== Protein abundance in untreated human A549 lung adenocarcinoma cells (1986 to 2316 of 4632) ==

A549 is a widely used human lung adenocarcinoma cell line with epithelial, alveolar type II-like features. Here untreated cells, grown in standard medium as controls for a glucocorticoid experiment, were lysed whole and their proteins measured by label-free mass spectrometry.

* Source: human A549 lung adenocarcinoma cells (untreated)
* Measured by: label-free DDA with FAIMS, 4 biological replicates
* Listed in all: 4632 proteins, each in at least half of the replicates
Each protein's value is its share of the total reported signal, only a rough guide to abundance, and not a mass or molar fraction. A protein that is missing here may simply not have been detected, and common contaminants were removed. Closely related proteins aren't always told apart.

* TOMM20 – Mitochondrial import receptor subunit TOM20 homolog [Q15388]; 41 ppm
* SHCBP1 – SHC SH2 domain-binding protein 1 [Q8NEM2]; 41 ppm
* DERA – Deoxyribose-phosphate aldolase [Q9Y315]; 41 ppm
* SH2D4A – SH2 domain-containing protein 4A [Q9H788]; 41 ppm
* PWP2 – Periodic tryptophan protein 2 homolog [Q15269]; 41 ppm
* SCAMP2 – Secretory carrier-associated membrane protein 2 [O15127]; 41 ppm
* CTNNBL1 – Beta-catenin-like protein 1 [Q8WYA6]; 41 ppm
* REXO2 – Oligoribonuclease, mitochondrial [Q9Y3B8]; 41 ppm
* MRPL15 – Large ribosomal subunit protein uL15m [Q9P015]; 41 ppm
* RHOT2 – Mitochondrial Rho GTPase 2 [Q8IXI1]; 41 ppm
* S100A8 – Protein S100-A8 [P05109]; 41 ppm
* USP15 – Ubiquitin carboxyl-terminal hydrolase 15 [Q9Y4E8]; 41 ppm
* UPP1 – Uridine phosphorylase 1 [Q16831]; 41 ppm
* MRPL11 – Large ribosomal subunit protein uL11m [Q9Y3B7]; 40 ppm
* FAM98B – Protein FAM98B [Q52LJ0]; 40 ppm
* SDF4 – 45 kDa calcium-binding protein [Q9BRK5]; 40 ppm
* STK39 – STE20/SPS1-related proline-alanine-rich protein kinase [Q9UEW8]; 40 ppm
* NDUFA2 – NADH dehydrogenase [ubiquinone] 1 alpha subcomplex subunit 2 [O43678]; 40 ppm
* NDUFS8 – NADH dehydrogenase [ubiquinone] iron-sulfur protein 8, mitochondrial [O00217]; 40 ppm
* NIT1 – Deaminated glutathione amidase [Q86X76]; 40 ppm
* PREB – Guanine nucleotide-exchange factor SEC12 [Q9HCU5]; 40 ppm
* PWP1 – Periodic tryptophan protein 1 homolog [Q13610]; 40 ppm
* HBS1L – HBS1-like protein [Q9Y450]; 40 ppm
* PRKAA1 – 5'-AMP-activated protein kinase catalytic subunit alpha-1 [Q13131]; 40 ppm
* WDR11 – WD repeat-containing protein 11 [Q9BZH6]; 40 ppm
* SLC16A1 – Monocarboxylate transporter 1 [P53985]; 40 ppm
* TSG101 – Tumor susceptibility gene 101 protein [Q99816]; 40 ppm
* TFAM – Transcription factor A, mitochondrial [Q00059]; 40 ppm
* BCL2L1 – Bcl-2-like protein 1 [Q07817]; 40 ppm
* CHCHD2 – Coiled-coil-helix-coiled-coil-helix domain-containing protein 2 [Q9Y6H1]; 40 ppm
* NUP37 – Nucleoporin Nup37 [Q8NFH4]; 40 ppm
* LSM8 – U6 snRNA-associated Sm-like protein LSm8 [O95777]; 39 ppm
* HGS – Hepatocyte growth factor-regulated tyrosine kinase substrate [O14964]; 39 ppm
* UTP18 – U3 small nucleolar RNA-associated protein 18 homolog [Q9Y5J1]; 39 ppm
* IRF2BP2 – Interferon regulatory factor 2-binding protein 2 [Q7Z5L9]; 39 ppm
* RBM17 – Splicing factor 45 [Q96I25]; 39 ppm
* TAF15 – TATA-binding protein-associated factor 2N [Q92804]; 39 ppm
* ZNF207 – BUB3-interacting and GLEBS motif-containing protein ZNF207 [O43670]; 39 ppm
* CTSL – Procathepsin L [P07711]; 39 ppm
* MRPL37 – Large ribosomal subunit protein mL37 [Q9BZE1]; 39 ppm
* GCDH – Glutaryl-CoA dehydrogenase, mitochondrial [Q92947]; 39 ppm
* QSOX1 – Sulfhydryl oxidase 1 [O00391]; 39 ppm
* TRA2B – Transformer-2 protein homolog beta [P62995]; 39 ppm
* MT-CO2 – Cytochrome c oxidase subunit 2 [P00403]; 39 ppm
* DIMT1 – Dimethyladenosine transferase [Q9UNQ2]; 39 ppm
* AASDHPPT – L-aminoadipate-semialdehyde dehydrogenase-phosphopantetheinyl transferase [Q9NRN7]; 39 ppm
* LRRC40 – Leucine-rich repeat-containing protein 40 [Q9H9A6]; 39 ppm
* NOP16 – Nucleolar protein 16 [Q9Y3C1]; 39 ppm
* GTF2F2 – General transcription factor IIF subunit 2 [P13984]; 39 ppm
* PTRHD1 – Putative peptidyl-tRNA hydrolase PTRHD1 [Q6GMV3]; 39 ppm
* PRKCA – Protein kinase C alpha type [P17252]; 39 ppm
* NME2 – Nucleoside diphosphate kinase B [P22392]; 39 ppm
* NPM3 – Nucleoplasmin-3 [O75607]; 39 ppm
* RPAP1 – RNA polymerase II-associated protein 1 [Q9BWH6]; 39 ppm
* ARL6IP5 – PRA1 family protein 3 [O75915]; 39 ppm
* FBLN1 – Fibulin-1 [P23142]; 38 ppm
* EXOSC9 – Exosome complex component RRP45 [Q06265]; 38 ppm
* NDUFA6 – NADH dehydrogenase [ubiquinone] 1 alpha subcomplex subunit 6 [P56556]; 38 ppm
* GIGYF2 – GRB10-interacting GYF protein 2 [Q6Y7W6]; 38 ppm
* FAM114A1 – Protein NOXP20 [Q8IWE2]; 38 ppm
* GYS1 – Glycogen [starch] synthase, muscle [P13807]; 38 ppm
* PARVA – Alpha-parvin [Q9NVD7]; 38 ppm
* ACOX1 – Peroxisomal acyl-coenzyme A oxidase 1 [Q15067]; 38 ppm
* FMR1 – Fragile X messenger ribonucleoprotein 1 [Q06787]; 38 ppm
* SH3PXD2B – SH3 and PX domain-containing protein 2B [A1X283]; 38 ppm
* CMBL – Carboxymethylenebutenolidase homolog [Q96DG6]; 38 ppm
* MOGS – Mannosyl-oligosaccharide glucosidase [Q13724]; 38 ppm
* COPZ1 – Coatomer subunit zeta-1 [P61923]; 38 ppm
* FASTKD2 – FAST kinase domain-containing protein 2, mitochondrial [Q9NYY8]; 38 ppm
* LAMP2 – Lysosome-associated membrane glycoprotein 2 [P13473]; 38 ppm
* NCOA5 – Nuclear receptor coactivator 5 [Q9HCD5]; 38 ppm
* TIMM9 – Mitochondrial import inner membrane translocase subunit Tim9 [Q9Y5J7]; 38 ppm
* SNRPA – U1 small nuclear ribonucleoprotein A [P09012]; 38 ppm
* RAD21 – Double-strand-break repair protein rad21 homolog [O60216]; 38 ppm
* ACAD9 – Complex I assembly factor ACAD9, mitochondrial [Q9H845]; 38 ppm
* UBAP2 – Ubiquitin-associated protein 2 [Q5T6F2]; 38 ppm
* IMPDH1 – Inosine-5'-monophosphate dehydrogenase 1 [P20839]; 38 ppm
* IFT25 – Intraflagellar transport protein 25 homolog [Q9Y547]; 38 ppm
* GFUS – GDP-L-fucose synthase [Q13630]; 38 ppm
* MYO18A – Unconventional myosin-XVIIIa [Q92614]; 38 ppm
* WDR75 – WD repeat-containing protein 75 [Q8IWA0]; 37 ppm
* DNAJA3 – DnaJ homolog subfamily A member 3, mitochondrial [Q96EY1]; 37 ppm
* GATD1 – Glutamine amidotransferase-like class 1 domain-containing protein 1 [Q8NB37]; 37 ppm
* STEAP3 – Metalloreductase STEAP3 [Q658P3]; 37 ppm
* RPAP3 – RNA polymerase II-associated protein 3 [Q9H6T3]; 37 ppm
* NOC4L – Nucleolar complex protein 4 homolog [Q9BVI4]; 37 ppm
* DDB2 – DNA damage-binding protein 2 [Q92466]; 37 ppm
* SCD – Stearoyl-CoA desaturase [O00767]; 37 ppm
* RAP2B – Ras-related protein Rap-2b [P61225]; 37 ppm
* UBL4A – Ubiquitin-like protein 4A [P11441]; 37 ppm
* MRPS18B – Small ribosomal subunit protein mS40 [Q9Y676]; 37 ppm
* ECI2 – Enoyl-CoA delta isomerase 2 [O75521]; 37 ppm
* CRIP2 – Cysteine-rich protein 2 [P52943]; 37 ppm
* COA3 – Cytochrome c oxidase assembly factor 3 homolog, mitochondrial [Q9Y2R0]; 37 ppm
* OTUD6B – Deubiquitinase OTUD6B [Q8N6M0]; 37 ppm
* UFC1 – Ubiquitin-fold modifier-conjugating enzyme 1 [Q9Y3C8]; 37 ppm
* MRPL49 – Large ribosomal subunit protein mL49 [Q13405]; 37 ppm
* MTX1 – Metaxin-1 [Q13505]; 37 ppm
* AUP1 – Lipid droplet-regulating VLDL assembly factor AUP1 [Q9Y679]; 37 ppm
* TBL2 – Transducin beta-like protein 2 [Q9Y4P3]; 36 ppm
* SEC24D – Protein transport protein Sec24D [O94855]; 36 ppm
* PPP1R12A – Protein phosphatase 1 regulatory subunit 12A [O14974]; 36 ppm
* CA8 – Carbonic anhydrase-related protein [P35219]; 36 ppm
* ADD3 – Gamma-adducin [Q9UEY8]; 36 ppm
* CD63 – CD63 antigen [P08962]; 36 ppm
* MRPL38 – Large ribosomal subunit protein mL38 [Q96DV4]; 36 ppm
* DOCK5 – Dedicator of cytokinesis protein 5 [Q9H7D0]; 36 ppm
* FAH – Fumarylacetoacetase [P16930]; 36 ppm
* RPA2 – Replication protein A 32 kDa subunit [P15927]; 36 ppm
* MAK16 – Protein MAK16 homolog [Q9BXY0]; 36 ppm
* PPM1H – Protein phosphatase 1H [Q9ULR3]; 36 ppm
* CD81 – CD81 antigen [P60033]; 36 ppm
* LANCL1 – Glutathione S-transferase LANCL1 [O43813]; 36 ppm
* NOL10 – Nucleolar protein 10 [Q9BSC4]; 36 ppm
* MTAP – S-methyl-5'-thioadenosine phosphorylase [Q13126]; 36 ppm
* MAGED2 – Melanoma-associated antigen D2 [Q9UNF1]; 36 ppm
* GSTM3 – Glutathione S-transferase Mu 3 [P21266]; 36 ppm
* MBNL1 – Muscleblind-like protein 1 [Q9NR56]; 36 ppm
* WDR26 – WD repeat-containing protein 26 [Q9H7D7]; 36 ppm
* ARFGAP2 – ADP-ribosylation factor GTPase-activating protein 2 [Q8N6H7]; 35 ppm
* SRSF5 – Serine/arginine-rich splicing factor 5 [Q13243]; 35 ppm
* NOC3L – Nucleolar complex protein 3 homolog [Q8WTT2]; 35 ppm
* ALPL – Alkaline phosphatase, tissue-nonspecific isozyme [P05186]; 35 ppm
* CHP1 – Calcineurin B homologous protein 1 [Q99653]; 35 ppm
* TMEM14C – Transmembrane protein 14C [Q9P0S9]; 35 ppm
* KIF11 – Kinesin-like protein KIF11 [P52732]; 35 ppm
* FHOD1 – FH1/FH2 domain-containing protein 1 [Q9Y613]; 35 ppm
* AKT2 – RAC-beta serine/threonine-protein kinase [P31751]; 35 ppm
* MTOR – Serine/threonine-protein kinase mTOR [P42345]; 35 ppm
* RANBP3 – Ran-binding protein 3 [Q9H6Z4]; 35 ppm
* MTCH1 – Mitochondrial carrier homolog 1 [Q9NZJ7]; 35 ppm
* DCTN3 – Dynactin subunit 3 [O75935]; 35 ppm
* SMNDC1 – Survival of motor neuron-related-splicing factor 30 [O75940]; 35 ppm
* SCFD1 – Sec1 family domain-containing protein 1 [Q8WVM8]; 35 ppm
* UTP15 – U3 small nucleolar RNA-associated protein 15 homolog [Q8TED0]; 35 ppm
* CUL2 – Cullin-2 [Q13617]; 35 ppm
* MRPL2 – Large ribosomal subunit protein uL2m [Q5T653]; 35 ppm
* SUMF2 – Inactive C-alpha-formylglycine-generating enzyme 2 [Q8NBJ7]; 35 ppm
* TM9SF4 – Transmembrane 9 superfamily member 4 [Q92544]; 35 ppm
* NT5E – 5'-nucleotidase [P21589]; 35 ppm
* IST1 – IST1 homolog [P53990]; 35 ppm
* DUSP23 – Dual specificity protein phosphatase 23 [Q9BVJ7]; 35 ppm
* HEBP1 – Heme-binding protein 1 [Q9NRV9]; 35 ppm
* POP1 – Ribonucleases P/MRP protein subunit POP1 [Q99575]; 35 ppm
* DNTTIP2 – Deoxynucleotidyltransferase terminal-interacting protein 2 [Q5QJE6]; 35 ppm
* ANLN – Anillin [Q9NQW6]; 35 ppm
* ITGA11 – Integrin alpha-11 [Q9UKX5]; 35 ppm
* MCFD2 – Multiple coagulation factor deficiency protein 2 [Q8NI22]; 35 ppm
* VRK1 – Serine/threonine-protein kinase VRK1 [Q99986]; 35 ppm
* DNAJB6 – DnaJ homolog subfamily B member 6 [O75190]; 35 ppm
* WDR18 – WD repeat-containing protein 18 [Q9BV38]; 35 ppm
* FAM83H – Protein FAM83H [Q6ZRV2]; 35 ppm
* TRIM33 – E3 ubiquitin-protein ligase TRIM33 [Q9UPN9]; 35 ppm
* RAB9A – Ras-related protein Rab-9A [P51151]; 35 ppm
* S100A16 – Protein S100-A16 [Q96FQ6]; 35 ppm
* SKIC3 – Superkiller complex protein 3 [Q6PGP7]; 35 ppm
* NUP54 – Nucleoporin p54 [Q7Z3B4]; 34 ppm
* KDM1A – Lysine-specific histone demethylase 1A [O60341]; 34 ppm
* RIPK1 – Receptor-interacting serine/threonine-protein kinase 1 [Q13546]; 34 ppm
* NUP210 – Nuclear pore membrane glycoprotein 210 [Q8TEM1]; 34 ppm
* POLR2E – DNA-directed RNA polymerases I, II, and III subunit RPABC1 [P19388]; 34 ppm
* GPX8 – Probable glutathione peroxidase 8 [Q8TED1]; 34 ppm
* BCAT2 – Branched-chain-amino-acid aminotransferase, mitochondrial [O15382]; 34 ppm
* AKR7A2 – Aflatoxin B1 aldehyde reductase member 2 [O43488]; 34 ppm
* FBXO22 – F-box only protein 22 [Q8NEZ5]; 34 ppm
* NPC1 – NPC intracellular cholesterol transporter 1 [O15118]; 34 ppm
* MRPS2 – Small ribosomal subunit protein uS2m [Q9Y399]; 34 ppm
* LIMA1 – LIM domain and actin-binding protein 1 [Q9UHB6]; 34 ppm
* PDE12 – 2',5'-phosphodiesterase 12 [Q6L8Q7]; 34 ppm
* SNX17 – Sorting nexin-17 [Q15036]; 34 ppm
* S100A3 – Protein S100-A3 [P33764]; 34 ppm
* MARCKSL1 – MARCKS-related protein [P49006]; 34 ppm
* GSK3B – Glycogen synthase kinase-3 beta [P49841]; 34 ppm
* MRPL4 – Large ribosomal subunit protein uL4m [Q9BYD3]; 34 ppm
* GMFB – Glia maturation factor beta [P60983]; 34 ppm
* GAA – Lysosomal alpha-glucosidase [P10253]; 34 ppm
* NFIC – Nuclear factor 1 C-type [P08651]; 34 ppm
* NOL9 – Polynucleotide 5'-hydroxyl-kinase NOL9 [Q5SY16]; 34 ppm
* ATP5ME – ATP synthase F(0) complex subunit e, mitochondrial [P56385]; 34 ppm
* CLASP1 – CLIP-associating protein 1 [Q7Z460]; 34 ppm
* OSBP – Oxysterol-binding protein 1 [P22059]; 34 ppm
* NMI – N-myc-interactor [Q13287]; 34 ppm
* RIOX2 – Ribosomal oxygenase 2 [Q8IUF8]; 34 ppm
* NQO2 – Ribosyldihydronicotinamide dehydrogenase [quinone] [P16083]; 34 ppm
* THEM6 – Protein THEM6 [Q8WUY1]; 34 ppm
* GDAP2 – Ganglioside-induced differentiation-associated protein 2 [Q9NXN4]; 34 ppm
* GAPVD1 – GTPase-activating protein and VPS9 domain-containing protein 1 [Q14C86]; 34 ppm
* ABCF3 – ATP-binding cassette sub-family F member 3 [Q9NUQ8]; 34 ppm
* FHL1 – Four and a half LIM domains protein 1 [Q13642]; 34 ppm
* CCDC168 – Leucine-rich repeat transmembrane protein CCDC168 [Q8NDH2]; 34 ppm
* INA – Alpha-internexin [Q16352]; 33 ppm
* PNO1 – RNA-binding protein PNO1 [Q9NRX1]; 33 ppm
* PPFIBP1 – Liprin-beta-1 [Q86W92]; 33 ppm
* MRPL39 – Large ribosomal subunit protein mL39 [Q9NYK5]; 33 ppm
* PPP1R8 – Nuclear inhibitor of protein phosphatase 1 [Q12972]; 33 ppm
* OSBPL9 – Oxysterol-binding protein-related protein 9 [Q96SU4]; 33 ppm
* ZFYVE16 – Zinc finger FYVE domain-containing protein 16 [Q7Z3T8]; 33 ppm
* PPAN – Suppressor of SWI4 1 homolog [Q9NQ55]; 33 ppm
* PFKL – ATP-dependent 6-phosphofructokinase, liver type [P17858]; 33 ppm
* AKAP13 – A-kinase anchor protein 13 [Q12802]; 33 ppm
* ELP3 – Elongator complex protein 3 [Q9H9T3]; 33 ppm
* TUBB8 – Tubulin beta-8 chain [Q3ZCM7]; 33 ppm
* CPSF1 – Cleavage and polyadenylation specificity factor subunit 1 [Q10570]; 33 ppm
* DDRGK1 – DDRGK domain-containing protein 1 [Q96HY6]; 33 ppm
* STX5 – Syntaxin-5 [Q13190]; 33 ppm
* SRPRA – Signal recognition particle receptor subunit alpha [P08240]; 33 ppm
* NDUFS6 – NADH dehydrogenase [ubiquinone] iron-sulfur protein 6, mitochondrial [O75380]; 33 ppm
* SYNGAP1 – Ras/Rap GTPase-activating protein SynGAP [Q96PV0]; 33 ppm
* TMEM167A – Protein kish-A [Q8TBQ9]; 33 ppm
* WBP2 – WW domain-binding protein 2 [Q969T9]; 33 ppm
* AARSD1 – Alanyl-tRNA editing protein Aarsd1 [Q9BTE6]; 33 ppm
* TACC1 – Transforming acidic coiled-coil-containing protein 1 [O75410]; 33 ppm
* HIP1 – Huntingtin-interacting protein 1 [O00291]; 33 ppm
* DOCK7 – Dedicator of cytokinesis protein 7 [Q96N67]; 33 ppm
* PPP4C – Serine/threonine-protein phosphatase 4 catalytic subunit [P60510]; 33 ppm
* ARMT1 – Damage-control phosphatase ARMT1 [Q9H993]; 33 ppm
* PHAX – Phosphorylated adapter RNA export protein [Q9H814]; 32 ppm
* FN3KRP – Ketosamine-3-kinase [Q9HA64]; 32 ppm
* DLG1 – Disks large homolog 1 [Q12959]; 32 ppm
* PDCL3 – Phosducin-like protein 3 [Q9H2J4]; 32 ppm
* MED25 – Mediator of RNA polymerase II transcription subunit 25 [Q71SY5]; 32 ppm
* CEP170 – Centrosomal protein of 170 kDa [Q5SW79]; 32 ppm
* PI4K2A – Phosphatidylinositol 4-kinase type 2-alpha [Q9BTU6]; 32 ppm
* ECHDC1 – Ethylmalonyl-CoA decarboxylase [Q9NTX5]; 32 ppm
* RPF1 – Ribosome production factor 1 [Q9H9Y2]; 32 ppm
* DDX10 – Probable ATP-dependent RNA helicase DDX10 [Q13206]; 32 ppm
* OVCA2 – Esterase OVCA2 [Q8WZ82]; 32 ppm
* PATL1 – Protein PAT1 homolog 1 [Q86TB9]; 32 ppm
* MYCBP – c-Myc-binding protein [Q99417]; 32 ppm
* RNPS1 – RNA-binding protein with serine-rich domain 1 [Q15287]; 32 ppm
* RAP1B – Ras-related protein Rap-1b [P61224]; 32 ppm
* HDGFL2 – Hepatoma-derived growth factor-related protein 2 [Q7Z4V5]; 32 ppm
* GTF2F1 – General transcription factor IIF subunit 1 [P35269]; 32 ppm
* SULT1A4 – Sulfotransferase 1A4 [P0DMN0]; 32 ppm
* TRIP6 – Thyroid receptor-interacting protein 6 [Q15654]; 32 ppm
* CPPED1 – Serine/threonine-protein phosphatase CPPED1 [Q9BRF8]; 32 ppm
* ORC4 – Origin recognition complex subunit 4 [O43929]; 32 ppm
* ADNP – Activity-dependent neuroprotector homeobox protein [Q9H2P0]; 32 ppm
* GPKOW – G-patch domain and KOW motifs-containing protein [Q92917]; 32 ppm
* SYNE2 – Nesprin-2 [Q8WXH0]; 32 ppm
* RAB5A – Ras-related protein Rab-5A [P20339]; 32 ppm
* PAPSS2 – Bifunctional 3'-phosphoadenosine 5'-phosphosulfate synthase 2 [O95340]; 32 ppm
* ABHD12 – Lysophosphatidylserine lipase ABHD12 [Q8N2K0]; 32 ppm
* CCN1 – CCN family member 1 [O00622]; 32 ppm
* POLD2 – DNA polymerase delta subunit 2 [P49005]; 32 ppm
* MRPL1 – Large ribosomal subunit protein uL1m [Q9BYD6]; 32 ppm
* PIGT – GPI-anchor transamidase component PIGT [Q969N2]; 31 ppm
* COX20 – Cytochrome c oxidase assembly protein COX20, mitochondrial [Q5RI15]; 31 ppm
* SNTB2 – Beta-2-syntrophin [Q13425]; 31 ppm
* PKN1 – Serine/threonine-protein kinase N1 [Q16512]; 31 ppm
* TRNT1 – CCA tRNA nucleotidyltransferase 1, mitochondrial [Q96Q11]; 31 ppm
* NFU1 – NFU1 iron-sulfur cluster scaffold homolog, mitochondrial [Q9UMS0]; 31 ppm
* DAD1 – Dolichyl-diphosphooligosaccharide--protein glycosyltransferase subunit DAD1 [P61803]; 31 ppm
* PRPF38A – Pre-mRNA-splicing factor 38A [Q8NAV1]; 31 ppm
* RPRD1B – Regulation of nuclear pre-mRNA domain-containing protein 1B [Q9NQG5]; 31 ppm
* NDUFB4 – NADH dehydrogenase [ubiquinone] 1 beta subcomplex subunit 4 [O95168]; 31 ppm
* NUP58 – Nucleoporin p58/p45 [Q9BVL2]; 31 ppm
* ELMO2 – Engulfment and cell motility protein 2 [Q96JJ3]; 31 ppm
* MRPS28 – Small ribosomal subunit protein bS1m [Q9Y2Q9]; 31 ppm
* CFAP20 – Cilia- and flagella-associated protein 20 [Q9Y6A4]; 31 ppm
* DNAJC10 – DnaJ homolog subfamily C member 10 [Q8IXB1]; 31 ppm
* PPP1R10 – Serine/threonine-protein phosphatase 1 regulatory subunit 10 [Q96QC0]; 31 ppm
* MRPS9 – Small ribosomal subunit protein uS9m [P82933]; 31 ppm
* SGSH – N-sulphoglucosamine sulphohydrolase [P51688]; 31 ppm
* QNG1 – Queuosine 5'-phosphate N-glycosylase/hydrolase [Q5T6V5]; 31 ppm
* TRIO – Triple functional domain protein [O75962]; 31 ppm
* SPCS3 – Signal peptidase complex subunit 3 [P61009]; 31 ppm
* UBE2H – Ubiquitin-conjugating enzyme E2 H [P62256]; 31 ppm
* CIT – Citron Rho-interacting kinase [O14578]; 31 ppm
* DDX50 – ATP-dependent RNA helicase DDX50 [Q9BQ39]; 31 ppm
* RELCH – RAB11-binding protein RELCH [Q9P260]; 31 ppm
* CBFB – Core-binding factor subunit beta [Q13951]; 31 ppm
* DDX20 – Probable ATP-dependent RNA helicase DDX20 [Q9UHI6]; 31 ppm
* TRABD – TraB domain-containing protein [Q9H4I3]; 31 ppm
* NOB1 – RNA-binding protein NOB1 [Q9ULX3]; 31 ppm
* TEX10 – Testis-expressed protein 10 [Q9NXF1]; 31 ppm
* SH3GL1 – Endophilin-A2 [Q99961]; 31 ppm
* WDHD1 – WD repeat and HMG-box DNA-binding protein 1 [O75717]; 30 ppm
* NOL3 – Nucleolar protein 3 [O60936]; 30 ppm
* STXBP3 – Syntaxin-binding protein 3 [O00186]; 30 ppm
* GNAI2 – Guanine nucleotide-binding protein G(i) subunit alpha-2 [P04899]; 30 ppm
* RPTOR – Regulatory-associated protein of mTOR [Q8N122]; 30 ppm
* LYAR – Cell growth-regulating nucleolar protein [Q9NX58]; 30 ppm
* GOSR1 – Golgi SNAP receptor complex member 1 [O95249]; 30 ppm
* SLC35B2 – Adenosine 3'-phospho 5'-phosphosulfate transporter 1 [Q8TB61]; 30 ppm
* RTF2 – Replication termination factor 2 [Q9BY42]; 30 ppm
* CCNK – Cyclin-K [O75909]; 30 ppm
* GCSH – Glycine cleavage system H protein, mitochondrial [P23434]; 30 ppm
* RAPH1 – Ras-associated and pleckstrin homology domains-containing protein 1 [Q70E73]; 30 ppm
* SMCHD1 – Structural maintenance of chromosomes flexible hinge domain-containing protein 1 [A6NHR9]; 30 ppm
* LSM2 – U6 snRNA-associated Sm-like protein LSm2 [Q9Y333]; 30 ppm
* SLC4A1AP – Kanadaptin [Q9BWU0]; 30 ppm
* ABCD1 – ATP-binding cassette sub-family D member 1 [P33897]; 30 ppm
* IPO11 – Importin-11 [Q9UI26]; 30 ppm
* RIMOC1 – RAB7A-interacting MON1-CCZ1 complex subunit 1 [A6NDU8]; 30 ppm
* MVK – Mevalonate kinase [Q03426]; 30 ppm
* PCM1 – Pericentriolar material 1 protein [Q15154]; 30 ppm
* FAM107B – Protein FAM107B [Q9H098]; 30 ppm
* CGGBP1 – CGG triplet repeat-binding protein 1 [Q9UFW8]; 30 ppm
* ALKBH5 – RNA demethylase ALKBH5 [Q6P6C2]; 30 ppm
* GNL2 – Nucleolar GTP-binding protein 2 [Q13823]; 30 ppm
* BIRC6 – Dual E2 ubiquitin-conjugating enzyme/E3 ubiquitin-protein ligase BIRC6 [Q9NR09]; 30 ppm
* BTF3L4 – Transcription factor BTF3 homolog 4 [Q96K17]; 30 ppm
* HIBADH – 3-hydroxyisobutyrate dehydrogenase, mitochondrial [P31937]; 30 ppm
* MMGT1 – ER membrane protein complex subunit 5 [Q8N4V1]; 30 ppm
* LMF2 – Lipase maturation factor 2 [Q9BU23]; 30 ppm
* NDUFB3 – NADH dehydrogenase [ubiquinone] 1 beta subcomplex subunit 3 [O43676]; 30 ppm
* ARF5 – ADP-ribosylation factor 5 [P84085]; 29 ppm
* EXOSC4 – Exosome complex component RRP41 [Q9NPD3]; 29 ppm
* LSM3 – U6 snRNA-associated Sm-like protein LSm3 [P62310]; 29 ppm
* PYCR1 – Pyrroline-5-carboxylate reductase 1, mitochondrial [P32322]; 29 ppm
* NEMF – Ribosome quality control complex subunit NEMF [O60524]; 29 ppm
* TUBA1A – Tubulin alpha-1A chain [Q71U36]; 29 ppm
* CTPS2 – CTP synthase 2 [Q9NRF8]; 29 ppm
* SSU72 – RNA polymerase II subunit A C-terminal domain phosphatase SSU72 [Q9NP77]; 29 ppm
* STK24 – Serine/threonine-protein kinase 24 [Q9Y6E0]; 29 ppm
* CD99L2 – CD99 antigen-like protein 2 [Q8TCZ2]; 29 ppm
* ZRANB2 – Zinc finger Ran-binding domain-containing protein 2 [O95218]; 29 ppm
* PPM1B – Protein phosphatase 1B [O75688]; 29 ppm
* CLPTM1L – Lipid scramblase CLPTM1L [Q96KA5]; 29 ppm
* PLPBP – Pyridoxal phosphate homeostasis protein [O94903]; 29 ppm
* TNIP1 – TNFAIP3-interacting protein 1 [Q15025]; 29 ppm
* LEMD2 – LEM domain-containing protein 2 [Q8NC56]; 29 ppm
* RMDN1 – Regulator of microtubule dynamics protein 1 [Q96DB5]; 29 ppm
* NKRF – NF-kappa-B-repressing factor [O15226]; 29 ppm
* NUP43 – Nucleoporin Nup43 [Q8NFH3]; 29 ppm
* IGBP1 – Immunoglobulin-binding protein 1 [P78318]; 29 ppm
* SNAP23 – Synaptosomal-associated protein 23 [O00161]; 29 ppm
* NUCKS1 – Nuclear ubiquitous casein and cyclin-dependent kinase substrate 1 [Q9H1E3]; 29 ppm
* RRS1 – Ribosome biogenesis regulatory protein homolog [Q15050]; 29 ppm
* LARP4B – La-related protein 4B [Q92615]; 29 ppm